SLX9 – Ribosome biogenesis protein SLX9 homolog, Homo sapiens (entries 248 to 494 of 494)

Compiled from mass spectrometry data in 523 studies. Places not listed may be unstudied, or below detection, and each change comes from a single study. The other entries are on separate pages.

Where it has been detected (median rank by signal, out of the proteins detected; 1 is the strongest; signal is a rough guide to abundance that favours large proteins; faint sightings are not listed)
- head and neck squamous cell carcinoma tumor [#4700 of 9200 (1 study)]
- breast tumor [#4100 of 6700 (1 study)]
- N/TERT-1 keratinocytes [#4100 of 6900 (1 study)]
- BT-549 cells [#4300 of 7500 (1 study)]
- iPSC-derived cardiac cells [#4100 of 6800 (1 study)]
- Huh7 cells (Homo sapiens with Severe acute respiratory syndrome coronavirus 2) [#4300 of 7600 (1 study)]
- SK-N-BE(2) cells [#4000 of 6600 (2 studies, 3900 to 4200)]
- HFFF-TERT fibroblasts (Homo sapiens with Vaccinia virus) [#3800 of 5800 (1 study)]
- SNU-C5 cells (Homo sapiens with Escherichia coli) [#4800 of 9100 (1 study)]
- EOL-1 cells [#3900 of 5900 (1 study)]
- HFFF-TERT fibroblasts [#3800 of 5700 (1 study)]
- NCI-H1568 cells [#4300 of 7200 (1 study)]
- NB4 cells [#4000 of 6000 (1 study)]
- differentiated neural progenitor cells [#4000 of 5900 (1 study)]
- hTERT RPE-1 cells [#4500 of 7800 (2 studies, 3700 to 5400)]
- induced neurons [#4600 of 8100 (2 studies, 3500 to 5800)]
- BT-20 cells [#4600 of 8100 (1 study)]
- SK-N-BE(2) cells (Homo sapiens with Human alphaherpesvirus 3) [#3900 of 5600 (1 study)]
- SNU-C5 cells [#4600 of 8000 (1 study)]
- JJN-3 cells [#4800 of 8400 (1 study)]
- mesangial cells [#4300 of 6800 (1 study)]
- cervical squamous cell carcinoma cells [#4100 of 6300 (1 study)]
- CD8+ CAR-T cells [#4100 of 6400 (1 study)]
- A549 cells (Homo sapiens with Influenza A virus) [#4800 of 8600 (3 studies, 2700 to 5200)]
- glioblastoma cells [#4900 of 8700 (2 studies, 3800 to 6000)]
- A549-ACE2 cells (Homo sapiens with Severe acute respiratory syndrome-related coronavirus) [#4000 of 5700 (1 study)]
- ME-1 cells [#4000 of 5800 (1 study)]
- colorectal cancer organoids [#4200 of 6200 (1 study)]
- OCI-AML2 cells [#4200 of 6100 (1 study)]
- OCI-Ly1 cells [#4700 of 7900 (1 study)]
- cancer-associated fibroblasts [#4400 of 6700 (2 studies, 4200 to 4500)]
- LS1034 cells [#4700 of 7900 (1 study)]
- NCI-H929 cells [#5000 of 8500 (1 study)]
- HFFF-TERT fibroblasts (Homo sapiens with Human betaherpesvirus 5) [#4800 of 7800 (1 study)]
- lung tumor [#4500 of 6800 (2 studies, 4400 to 4600)]
- osteoblasts [#4600 of 7100 (1 study)]
- mesenchymal stem cells [#4500 of 6800 (1 study)]
- mammary xenograft tumor (Homo sapiens with Mus musculus) [#4900 of 8100 (1 study)]
- foreskin fibroblasts [#5200 of 9000 (1 study)]
- SW1990 cells [#4600 of 7000 (1 study)]
- H441 cells [#4900 of 7700 (2 studies, 4700 to 5000)]
- urothelial cells [#4900 of 7500 (1 study)]
- iPSC-derived dopaminergic neurons [#5300 of 8800 (1 study)]
- HFFF2 cells (Homo sapiens with Human betaherpesvirus 5) [#4700 of 6800 (1 study)]
- skin organoid epidermis [#4800 of 7100 (1 study)]
- Calu-3 cells (Homo sapiens with Severe acute respiratory syndrome coronavirus 2) [#5000 of 7400 (3 studies, 3400 to 5000)]
- urothelial cells (Homo sapiens with BK polyomavirus) [#5100 of 7500 (1 study)]
- microglia [#5000 of 7200 (1 study)]
- WM239A cells [#5000 of 7200 (1 study)]
- embryoid bodies [#5000 of 7200 (1 study)]
- ARPE-19 cells [#5400 of 8300 (1 study)]
- TT cells [#5500 of 8100 (1 study)]
- endothelial colony forming cells [#5500 of 8300 (1 study)]
- colorectal tumor [#6200 of 10000 (1 study)]
- COR-L24 cells [#5800 of 8500 (1 study)]
- medulloblastoma [#5600 of 8200 (1 study)]
- ovarian tumor [#5900 of 8900 (1 study)]
- lentoid bodies [#5800 of 8700 (1 study)]
- medulloblastoma tumor [#5700 of 8300 (1 study)]
- kidney tubular epithelial cells [#6300 of 9200 (1 study)]
- lung [#6600 of 9800 (2 studies, 5700 to 7400)]

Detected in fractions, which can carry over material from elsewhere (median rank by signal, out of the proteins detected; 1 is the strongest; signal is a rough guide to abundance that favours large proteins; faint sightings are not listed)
- iPSC-derived cardiac fibroblast matrix, decellularized extracellular matrix [#610 of 5700 (1 study)]
- H1299 cells, nuclear inclusions [#590 of 3300 (1 study)]
- HEK293 cells, chromatin [#710 of 4500 (1 study)]
- foreskin fibroblasts, nucleus [#770 of 4500 (1 study)]
- U2OS cells, chromatin [#950 of 4400 (2 studies, 900 to 1000)]
- HEK293 cells, Sarkosyl-soluble fraction [#910 of 3300 (1 study)]
- HCT116 cells, nucleus [#1300 of 4700 (1 study)]

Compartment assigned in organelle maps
- nucleus [U2OS cells, Flp-In 293 cells, iNeurons]

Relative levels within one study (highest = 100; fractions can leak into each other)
- CAL-51 cells 100, HCC1143 cells 90, MDA-MB-157 cells 83, MCF7 cells 78, down to HCC1419 cells 50
- embryonic stem cells 100, embryoid bodies 69, foreskin fibroblasts 57
- embryonic stem cells 100, foreskin fibroblasts 58, embryoid bodies 56
- UT-7 cells 100, U-937 cells 96, MM6 cells 91, SIG-M5 cells 88, down to MM1 cells 29
- KYSE-270 cells 100, SU.86.86 cells 40, COR-L24 cells 11, TT cells 10
- induced pluripotent stem cells 100, HUVEC 26, iPSC-derived endothelial cells 25
- HCT116 cells 100, HEK293T cells 82, U2OS cells 60, RPE1 cells 44
- HepG2 cells 100, PH5CH hepatocytes 96, HuH-6 cells 87, HLF cells 82, down to SNU-387 cells 32
- MIA PaCa-2 cells 100, AsPC-1 cells 87, HPAC cells 84, PANC-1 cells 73, down to Panc 10.05 cells 17
- PH5CM-LTb1 cells 100, HepG2 cells 69, PH5CH-LTm cells 66, PH5CH cells 66, down to SNU-387 cells 22
- ES-2 cells 100, IGROV1 cells 76, NIH:OVCAR-3 cells 75, A2780 cells 66, down to CaOV3 cells 28

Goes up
- human A375 melanoma cells | CR-1-31-B (10 nM, 36 h) vs DMSO | 1.7x (n=4)
- BRAF-inhibitor-resistant human A375R melanoma cells selected with PLX4032 | CR-1-31-B (10 nM, 36 h) vs DMSO | 1.8x (n=4)
- adrenal gland tissue from children | adrenocortical tumour vs normal adrenal tissue | 1.6x (n=32)
- primary B cells isolated from human peripheral blood and cultured | EBV infection (2 days) vs uninfected | 2.8x (n=3)
- primary B cells isolated from human peripheral blood and cultured | EBV infection (4 days) vs uninfected | 2.6x (n=3)
- primary B cells isolated from human peripheral blood and cultured | EBV infection (7 days) vs uninfected | 1.8x (n=3)
- primary B cells isolated from human peripheral blood and cultured | EBV infection (14 days) vs uninfected | 1.4x (n=3)
- primary B cells isolated from human peripheral blood and cultured | EBV infection (28 days) vs uninfected | 1.7x (n=3)
- laser-microdissected epithelial cells from human fallopian tube lesions and high-grade serous carcinoma | invasive carcinoma vs FOXJ1-negative epithelium | 1.8x (n=6)
- crude chromatin fraction of human HEK293 cells | heat shock vs control | 2.8x (n=3)
- crude chromatin fraction of human HEK293 cells | heat shock followed by recovery vs control | 2.8x (n=3)
- human HFF-1 foreskin fibroblasts | HCMV infection (48 h) vs mock, in wild-type cells | quantified only in WT HCMV 48h (n=4)
- human HFFF-TERT fibroblasts | MG132 (from 2 h after infection) vs no MG132, in vaccinia virus infection at 12 h | 1.4x (n=3)
- human induced pluripotent stem cells 201B7 vs human dermal fibroblasts HDF1388 in culture | iPSC 201B7 vs parental dermal fibroblasts | 4.6x (n=3)
- human induced pluripotent stem cells differentiated into keratinocytes in culture | passage 0 vs day 17 of differentiation | 1.8x (n=5)
- IL-2 expanded human MAIT cells isolated from blood and cultured | stimulation (anti-CD3/CD28, IL-12, IL-18, 18 h) vs IL-2 only | 2.6x (n=4)
- human PANC-1 pancreatic cancer cells | PRLX-93936 (500 nM, 10 h) vs DMSO | 1.7x (n=3)
- human induced pluripotent stem cell-derived retinal pigment epithelium monolayers | 12 h after enzymatic dissociation vs undissociated monolayer | 1.8x (n=3)
- human induced pluripotent stem cell-derived retinal pigment epithelium monolayers | 48 h after enzymatic dissociation vs undissociated monolayer | 1.6x (n=3)
- in vitro stimulated primary human T cells | chronic vs acute stimulation at day 6 | 2.5x (n=3)

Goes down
- human 1BR3-hTERT immortalized fibroblasts | 6 Gy irradiation (48 h) vs untreated, in PBRM1 knockout cells | 2.2x (n=2)
- human 22Rv1 prostate cancer cells vs human RWPE-1 benign prostate epithelial cells | 22Rv1 prostate cancer cells vs benign RWPE-1 cells, both in MEM | 1.6x (n=3)
- human A431 epidermoid carcinoma cells | gefitinib (48 h) vs untreated, both with control siRNA | 1.3x (n=3)
- human A549 cells | PR8 wild-type influenza A virus infection vs mock | quantified only in mock (n=6)
- chromatin fraction of human BLaER1 cells | 24 h after induction vs uninduced, both DMSO vehicle | 3x (n=3)
- human CD4+ T cells infected in vitro with wild-type HIV-1 | tazemetostat vs DMSO, wild-type HIV-1 infection | 2.1x (n=6)
- primary human coronary artery endothelial cells cultured for 7 days | 1% O2 vs 20% O2 for 7 days | 1.9x (n=5)
- human neural stem cells differentiated in culture for 14 days vs human neural stem cells in culture | 14 days of differentiation (PBS) vs undifferentiated | 4.2x (n=3)
- embryoid bodies differentiated from human hi12 iPSCs vs human hi12 induced pluripotent stem cells | embryoid bodies vs iPSCs | 1.5x (n=3)
- embryoid bodies differentiated from human H9 embryonic stem cells vs human H9 embryonic stem cells | embryoid body differentiation vs undifferentiated stem cells | 1.4x (n=3)
- embryoid bodies differentiated from human HS980 embryonic stem cells vs human HS980 embryonic stem cells | embryoid body differentiation vs undifferentiated stem cells | 1.8x (n=3)
- human EW-7 Ewing sarcoma cells with doxycycline-inducible EWSR1-FLI1 shRNA | doxycycline-induced EWSR1-FLI1 knockdown vs untreated | 1.7x (n=3)
- human GSC456 glioblastoma stem cells | YRDC knockdown vs control knockdown, both in high threonine medium | 1.4x (n=4)
- human HCT116 colorectal cancer cells | CSC-enriched spheroids in serum-free 3D culture vs adherent parental cells in serum-containing medium | 2.2x (n=3)
- human HEK293 cells | MRPS27 knockout vs wild type | 1.7x (n=4)
- human HEK293T cells | chronic heat stress 39 °C for 4 days vs 37 °C, wild type | 2.3x (n=3)
- human HEK293T cells | chronic heat stress 39 °C for 1 day vs 37 °C, Hsp90α knockout | 2x (n=3)
- human HEK293T cells | chronic heat stress 39 °C for 4 days vs 37 °C, Hsp90α knockout | 2.5x (n=3)
- human HEK293T cells | chronic heat stress 39 °C for 1 day vs 37 °C, Hsp90β knockout | 1.7x (n=3)
- human HEK293T cells | chronic heat stress 39 °C for 4 days vs 37 °C, Hsp90β knockout | 2.3x (n=3)
- human HEK293T cells | DMAC1 knockout vs wild type | 1.6x (n=3)
- CD34-positive hematopoietic stem cells from mobilized peripheral blood of healthy donors, expanded in vitro | 14 days on 2D polystyrene vs day 0 | 2x (n=4)
- CD34-positive hematopoietic stem cells from mobilized peripheral blood of healthy donors, expanded in vitro | 14 days on 3D PDMS scaffolds vs day 0 | 2.5x (n=4)
- human HMC3 microglial cells | Torin2 (24 h) vs DMSO | 1.6x (n=3)
- human HT-1080 fibrosarcoma cells | miR-940 overexpression vs control pre-miR transfection | 2.8x (n=4)
- human HT-1080 cells | PSTK knockout vs wild type, both treated with BSO | 1.8x (n=5)
- NP-40-insoluble fraction of human IMR90 lung fibroblasts | replicative senescent vs proliferative, both ATP-supplemented | 1.5x (n=4)
- proliferative early-passage human IMR90 lung fibroblasts | DMAG-17 (3 days) vs untreated | 2x (n=3)
- proliferative early-passage human IMR90 lung fibroblasts | serum starvation (0.01% FBS, 1 day) vs complete medium | 1.7x (n=3)
- human hiPSC-derived Ngn2-induced neurons vs human hiPSCs | Ngn2-induced neurons (18 days) vs hiPSCs | 4.7x (n=2)
- H9 human embryonic stem cells differentiating into induced neurons by NGN2 induction | day 1 vs day 0 of neuronal differentiation | 1.5x (n=2)
- H9 human embryonic stem cells differentiating into induced neurons by NGN2 induction | day 2 vs day 0 of neuronal differentiation | 2.2x (n=2)
- H9 human embryonic stem cells differentiating into induced neurons by NGN2 induction | day 4 vs day 0 of neuronal differentiation | 2.4x (n=2)
- H9 human embryonic stem cells differentiating into induced neurons by NGN2 induction | day 6 vs day 0 of neuronal differentiation | 2.7x (n=2); this study has 3 more such comparisons
- human iPSC-derived NGN2-induced glial-free excitatory neurons (igNeurons) differentiated from iPSCs | 9 days of differentiation vs undifferentiated iPSCs | 9.1x (n=3)
- human iPSC-derived NGN2-induced glial-free excitatory neurons (igNeurons) differentiated from iPSCs | day 40 neurons vs undifferentiated iPSCs | quantified only in iPSC day 0 (n=3)
- human iPSC-derived cells carrying doxycycline-inducible NGN2, cultured feeder-free | day 7 of neuronal induction vs undifferentiated iPSCs | 4.9x (n=3)
- human iPSC-derived cells carrying doxycycline-inducible NGN2, cultured feeder-free | day 14 of neuronal induction vs undifferentiated iPSCs | 4.8x (n=3)
- human iPSC-derived cardiomyocytes | day 60 vs day 5 of maturation, wild type | 6.3x (n=3)
- human iPSC-derived cardiomyocytes | day 60 vs day 5 of maturation, cTnC D65A mutant | 5.8x (n=3)
- human iPSC-derived endothelial cells vs human induced pluripotent stem cells | iPSC-derived endothelial cells (day 21) vs undifferentiated iPSCs | 3.8x (n=3)
- human induced pluripotent stem cells differentiated into keratinocytes in culture | day 17 of differentiation vs day 0 | 5.1x (n=5)
- human KOLF2.1J iPSCs differentiated into neurons in culture | day 3 of neuronal differentiation vs undifferentiated iPSCs | 2.4x (n=5)
- human KOLF2.1J iPSCs differentiated into neurons in culture | day 7 of neuronal differentiation vs undifferentiated iPSCs | 4x (n=5)
- human KOLF2.1J iPSCs differentiated into neurons in culture | day 10 of neuronal differentiation vs undifferentiated iPSCs | 4.8x (n=5)
- human KOLF2.1J iPSCs differentiated into neurons in culture | day 14 of neuronal differentiation vs undifferentiated iPSCs | 4.9x (n=5); this study has 2 more such comparisons
- human NGN3-inducible iPSC-derived neurons (NGN3m line) differentiated in culture | day 3 vs day 0 of doxycycline-induced NGN3 differentiation | 2x (n=3)
- human iPSC-derived (KOLF2.1J) neurons differentiated for 21 days | HSV-1 (MOI 1, 5 days) vs mock infection | 1.8x (n=3)
- human Ff-I01 iPSCs differentiated into hepatocyte-like cells in 2D culture | day 9 of differentiation vs day 0 iPSCs | 1.5x (n=3)
- human Ff-I01 iPSCs differentiated into hepatocyte-like cells in 2D culture | day 11 of differentiation vs day 0 iPSCs | 1.6x (n=3)
- human Ff-I01 iPSCs differentiated into hepatocyte-like cells in 2D culture | day 13 of differentiation vs day 0 iPSCs | 1.8x (n=3)
- human Ff-I01 iPSCs differentiated into hepatocyte-like cells in 2D culture | day 17 of differentiation vs day 0 iPSCs | 2.6x (n=2)
- human Ff-I01 iPSCs differentiated into hepatocyte-like cells in 2D culture | day 21 of differentiation vs day 0 iPSCs | 2.7x (n=3)
- human jejunal enteroids derived from adult stem cells | apical-out suspension culture vs Matrigel culture, both in differentiation medium for 6 days | 4x (n=4)
- NP-40-soluble proteins of human K562 cells | heat shock (0 h recovery) vs mock shock | 2.5x (n=3)
- NP-40-soluble proteins of human K562 cells | heat shock (1 h recovery) vs mock shock | 1.7x (n=3)
- NP-40-soluble proteins of human K562 cells | heat shock (2 h recovery) vs mock shock | 1.9x (n=3)
- NP-40-soluble proteins of human K562 cells | heat shock (3 h recovery) vs mock shock | 1.8x (n=3)
- human LNCaP cells grown in charcoal-stripped serum medium | 10 nM R1881 vs ethanol vehicle | 2.1x (n=3)
- human LNCaP cells | compound T (48 h) vs DMSO | 1.5x (n=3)
- human LUHMES cells differentiated towards neurons in culture | day 15 of differentiation vs day 0, wild type | 11x (n=3)
- human MCF10A cells | TGF-β1 (10 days) vs untreated | 1.3x (n=2)
- human MCF7 breast cancer cells | long-term estrogen-deprived (LTED) vs parental, both serum-starved and unstimulated | 1.6x (n=3)
- human MCF7 breast cancer cells | long-term estrogen-deprived (LTED) cells in their own estrogen-free medium vs parental cells in normal medium | 1.6x (n=3)
- human MCF7 breast cancer cells | long-term estrogen deprivation vs parental regular medium | 1.7x (n=3)
- human MDA-MB-231 breast cancer cells | palbociclib (7 days) vs DMSO, in serum-containing medium | 2.5x (n=2)
- human MDA-MB-231 breast cancer cells | palbociclib (7 days) vs DMSO, serum-free medium for the last 24 h | 1.9x (n=3)
- human MM1.S multiple myeloma cells | dexamethasone plus spironolactone 10 µM vs solvent control | 1.6x (n=4)
- human NCI-H660 cells | compound T (48 h) vs DMSO | 1.9x (n=3)
- human OV231 ovarian cancer cells | wheldone (1 µM, 24 h) vs DMSO | 1.5x (n=3)
- human PaTu-8902 pancreatic cancer cells | 500 nM brequinar (24 h) vs DMSO | 1.8x (n=3)
- human PaTu-8902 pancreatic cancer cells | 5 uM brequinar (24 h) vs DMSO | 4.7x (n=3)
- human PaTu-8902 pancreatic cancer cells | 500 nM brequinar (7 days) vs DMSO | 3.9x (n=3)
- human PaTu-8902 pancreatic cancer cells | 5 uM brequinar (7 days) vs DMSO | 5x (n=3)
- human PaTu-8988T pancreatic cancer cells | 5 uM brequinar (24 h) vs DMSO | 4.5x (n=3)
- human PC3 cells | compound T (48 h) vs DMSO | 1.8x (n=3)
- human RD-ES Ewing sarcoma cells with doxycycline-inducible EWSR1-FLI1 shRNA | doxycycline-induced EWSR1-FLI1 knockdown vs untreated | 1.8x (n=3)
- human ReNcell neural stem cells differentiated into neurons | day 3 vs day 0 of neuronal induction, 2D culture | 3.4x (n=2)
- human ReNcell neural stem cells differentiated into neurons | day 8 vs day 0 of neuronal induction, 2D culture | 4.4x (n=2)
- human ReNcell neural stem cells differentiated into neurons | day 18 vs day 0 of neuronal induction, 2D culture | 3.2x (n=2)
- human ReNcell neural stem cells differentiated into neurons | day 3 vs day 0 of neuronal induction, 3D culture | 2.7x (n=2); this study has 2 more such comparisons
- human RPE1 cells arrested in G1 with palbociclib | palbociclib 6 days vs 2 days | 1.5x (n=3)
- human RPE1 cells arrested in G1 with palbociclib | palbociclib alone (enlarged) vs palbociclib plus Torin1 for 6 days | 1.4x (n=3)
- human SEM B-cell acute lymphoblastic leukemia cells carrying an auxin-inducible degron on CTCF | CTCF degradation by IAA (48 h) vs untreated | 1.3x (n=3)
- human SH-SY5Y neuroblastoma cells | differentiated vs undifferentiated, wild type | 1.7x (n=3)
- human SH-SY5Y neuroblastoma cells | retinoic acid in 10% FBS for 6 days vs undifferentiated | 5.3x (n=3)
- human SH-SY5Y neuroblastoma cells | retinoic acid then retinoic acid plus TPA in 10% FBS for 6 days vs undifferentiated | 5x (n=3)
- human SH-SY5Y neuroblastoma cells | retinoic acid in 3% FBS for 6 days vs undifferentiated | 12x (n=3)
- human SH-SY5Y neuroblastoma cells | retinoic acid then retinoic acid plus TPA in 3% FBS for 6 days vs undifferentiated | 3.2x (n=3)
- human SH-SY5Y neuroblastoma cells | differentiation for 10 days vs undifferentiated, wild type | 1.5x (n=3)
- human pluripotent stem cells differentiating into cerebral organoids | 8 days vs 0 min of differentiation | 1.4x (n=4)
- human SU-DHL-6 diffuse large B cell lymphoma cells | DOT1L inhibitor plus EZH2 inhibitor vs DMSO | 1.7x (n=4)
- PMA-differentiated human THP-1 macrophages | MVA infection (4 h) vs mock-infected (4 h) | 1.7x (n=2)
- PMA-differentiated human THP-1 macrophages | MVA infection (12 h) vs mock-infected (12 h) | 2.6x (n=2)
- PMA-differentiated human THP-1 macrophages | MVA infection with cytosine arabinoside (12 h) vs mock-infected (12 h) | 2.3x (n=2)
- PMA-differentiated human THP-1 macrophages | heat-inactivated MVA (12 h) vs mock-infected (12 h) | 1.7x (n=2)
- PMA-differentiated human THP-1 macrophages vs human THP-1 cells | PMA-differentiated M0 macrophages vs undifferentiated THP-1 monocytes | 2.9x (n=3)
- human U1 promonocytic cells latently infected with HIV-1 | DON vs untreated | 2.1x (n=3)
- human U1 promonocytic cells latently infected with HIV-1 | DON plus prostratin vs untreated | 2.4x (n=3)
- human U251 glioblastoma cells under continuous temozolomide treatment | temozolomide for 6 days vs untreated | 1.7x (n=5)
- human U937 promonocytic cells | DON vs untreated | 1.6x (n=3)
- human U937 promonocytic cells | DON plus prostratin vs untreated | 1.7x (n=3)
- human WI-38 fibroblast cells | aging vs control | 2x

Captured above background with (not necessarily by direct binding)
- pull-downs from cultured human cells | RPS3 pull-down vs control pull-down | quantified only in RPS3 (n=3)
- streptavidin BioID pull-downs from human HEK293 T-REx Flp-In cells | BirA*-ALKBH5 pull-down vs BirA* alone | 2.9x (n=3)
- tagged-bait pull-downs from human Flp-In T-REx 293 cells | ADAR1 p150 wild-type bait vs GFP control bait, no interferon | 5.5x (n=2)
- BioID proximity-labeling pull-downs from human Flp-In T-REx 293 cells | BirA-ADAR1 p110 vs BirA-GFP, both poly(I:C) treated | quantified only in p110 poly(I:C) (n=3)
- StrepTactin pull-downs from human HEK293 Flp-In T-REx cells | wild-type FUBI-eS30-StHA pull-down vs HASt-GFP pull-down | quantified only in FUBI-eS30 WT (n=3)
- StrepTactin pull-downs from human HEK293 Flp-In T-REx cells | G73,74A FUBI-eS30-StHA pull-down vs HASt-GFP pull-down | quantified only in G73,74A mutant (n=3)
- StrepTactin pull-downs from human HEK293 Flp-In T-REx cells | G74V FUBI-eS30-StHA pull-down vs HASt-GFP pull-down | quantified only in G74V mutant (n=3)
- anti-FLAG pull-downs from human HEK293 cells stably expressing FLAG-HA-tagged proteins | KAT6A wild-type pull-down vs GFP alone | quantified only in KAT6A wild-type (n=2)
- anti-FLAG pull-downs from human HEK293 cells stably expressing FLAG-HA-tagged proteins | KAT6A WH1 KQ-AA mutant pull-down vs GFP alone | quantified only in KAT6A WH1 mutant (n=3)
- streptavidin pull-downs from human HEK293 cells | EHMT2-BirA*Flag pull-down vs BirA*Flag alone | 7.1x (n=3)
- anti-Flag pull-downs from human HEK293 cells stably expressing Flag vector or Flag-GNL3 | Flag-GNL3 pull-down vs Flag vector control pull-down | quantified only in Flag-GNL3 (n=3)
- human 293T cells | organic solvent extraction followed by Ti4+-IMAC capture vs total cell lysate | 25x (n=3)
- human 293T cells | organic solvent extraction of cross-linked nucleic acid-protein complexes vs total cell lysate | 11x (n=3)
- streptavidin pull-downs from human HEK293T cells expressing TurboID, treated with biotin | TurboID-FOXQ1 pull-down vs TurboID alone | 5x (n=4)
- BioID streptavidin pull-downs from human HEK293T cells | TRMT112-BirA* pull-down vs eGFP-BirA* | 2.7x (n=5)
- streptavidin pull-downs with biotinylated monobodies from human K562 cell lysate | AS25 monobody pull-down vs HA4 Y87A control monobody pull-down | 2.3x (n=3)
- streptavidin pull-downs with biotinylated monobodies from human K562 cell lysate | D-DAM21 pull-down vs L-DAM21 pull-down | 3x (n=3)
- streptavidin pull-downs of biotinylated proteins from human RKO cells expressing TurboID-TRIM52 vs streptavidin pull-downs of biotinylated proteins from human RKO cells expressing TurboID-EGFP | TurboID-TRIM52 pull-down vs TurboID-EGFP pull-down, both with epoxomicin | 3.2x (n=3)
- BioID proximity-labelled proteins from human T-REx HEK293 cells | NS5 BioID vs negative control | 14x (n=4)

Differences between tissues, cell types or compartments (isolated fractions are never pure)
- Homo sapiens CD4+ T cells | nucleus vs cytosol, resting cells | 3.1x higher (n=3)
- Homo sapiens cultured cells | nucleus vs cytoplasm in mock-infected cells | 33x higher (n=4)
- Homo sapiens | foreskin fibroblasts vs H9 embryonic stem cells | 1.7x lower (n=3)
- Homo sapiens | foreskin fibroblasts vs HS980 embryonic stem cells | 1.7x lower (n=3)
- Homo sapiens foreskin fibroblasts | nuclear vs cytoplasmic fraction, mock-infected | 21x higher (n=3)
- Homo sapiens | HCT116 vs HCT15 cells, both with BSA vehicle | 1.5x higher (n=6)
- Homo sapiens HEK293F cells | nuclear fraction vs cytoplasmic fraction | 5.6x higher (n=4)
- Homo sapiens | HUVECs vs iPSCs | 3.9x lower (n=3)
- Homo sapiens | KURAMOCHI vs NIHOVCAR3 cells | 2.2x lower (n=6)
- Homo sapiens | liver sinusoidal endothelial cells vs hepatocytes | 5.2x higher (n=3)

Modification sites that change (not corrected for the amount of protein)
- S203 phosphorylation (Q9NSI2): human BL-2 Burkitt lymphoma cells | 30 min anti-IgM stimulation vs unstimulated, both with DMSO solvent | 1.9x lower (n=2)
- S203 phosphorylation (Q9NSI2): human SW-480 colorectal adenocarcinoma cells | LB-100 (4 µM, 12 h) vs untreated | 3x higher (n=4)
- T138 phosphorylation (Q9NSI2): human cardiac myocytes (HCM) in culture | 10% serum (10 min) vs untreated | 2.9x higher (n=4)
- T138 phosphorylation (Q9NSI2): human DLD-1 cells | 10% serum (10 min) vs untreated | 7.1x higher (n=4)
- T138 phosphorylation (Q9NSI2): human ML-1 cells | 10% serum (10 min) vs untreated | 3x higher (n=4)
- T34 phosphorylation (Q9NSI2): human BL-2 Burkitt lymphoma cells | 30 min anti-IgM stimulation vs unstimulated, both with DMSO solvent | 1.3x higher (n=2)
- T34 phosphorylation (Q9NSI2): human cardiac myocytes (HCM) in culture | 10% serum (10 min) vs untreated | 3.3x higher (n=4)
- T34 phosphorylation (Q9NSI2): human DLD-1 cells | 10% serum (10 min) vs untreated | 1.8x higher (n=4)
- T34 phosphorylation (Q9NSI2): human NCI-H358 lung cancer cells | MRTX1257 (24 h) vs DMSO | 1.5x lower (n=4)
- T34 phosphorylation (Q9NSI2): human MIA PaCa-2 pancreatic cancer cells | MRTX1257 (24 h) vs DMSO | 1.6x lower (n=4)
- T34 phosphorylation (Q9NSI2): human ML-1 cells | 10% serum (10 min) vs untreated | 1.8x higher (n=4)
- T34 phosphorylation (Q9NSI2): human OVCAR5 ovarian cancer cells | cisplatin for 24 h vs untreated, V5 control cells | quantified only in V5 untreated (n=4)
- T34 phosphorylation (Q9NSI2): human pluripotent stem cells differentiating into cerebral organoids | 4 days vs 0 min of differentiation | 1.6x lower (n=4)
- T34 phosphorylation (Q9NSI2): human pluripotent stem cells differentiating into cerebral organoids | 8 days vs 0 min of differentiation | 2x lower (n=4)
- T34 phosphorylation (Q9NSI2): human SW-480 colorectal adenocarcinoma cells | LB-100 (4 µM, 12 h) vs untreated | 1.9x higher (n=4)